# PBANKA_1137800 (glideosome-associated connector), Plasmodium berghei

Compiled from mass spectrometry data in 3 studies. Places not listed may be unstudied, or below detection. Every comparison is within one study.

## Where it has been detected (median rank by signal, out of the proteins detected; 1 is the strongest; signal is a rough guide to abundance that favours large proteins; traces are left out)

  zygotes; no. 41 of 1200 (1 study)
  schizonts; no. 850 of 1800 (1 study)
  salivary gland (Anopheles gambiae with Plasmodium berghei); no. 1300 of 3000 (1 study)

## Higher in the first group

  Plasmodium berghei infection vs uninfected, in salivary glands of adult female Anopheles gambiae mosquitoes: quantified only in P. berghei infected (n=3)